ENTPD5 Ectonucleoside triphosphate diphosphohydrolase 5 (inactive) in Sus scrofa

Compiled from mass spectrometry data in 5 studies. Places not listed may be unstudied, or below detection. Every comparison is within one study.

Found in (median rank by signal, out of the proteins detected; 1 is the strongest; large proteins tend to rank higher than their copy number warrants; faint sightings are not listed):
- stomach pylorus; #330 of 3000 (1 study)
- duodenum; #520 of 3500 (1 study)
- jejunum; #480 of 1300 (1 study)
- ileum; #1200 of 3300 (1 study)
- jejunum; #1400 of 3500 (1 study)
- stomach fundus; #1200 of 2400 (1 study)
- distal colon; #1700 of 3200 (1 study)
- proximal colon; #2200 of 3500 (1 study)
- kidney; #2300 of 3300 (1 study)
- cecum; #2400 of 3500 (1 study)
- anterior pituitary cells; #3700 of 6400 (1 study)
- pancreas; #4600 of 6900 (1 study)

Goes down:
- PEDV infection vs uninfected control [jejunum of 7-day-old piglets]: 3.4× (n=7)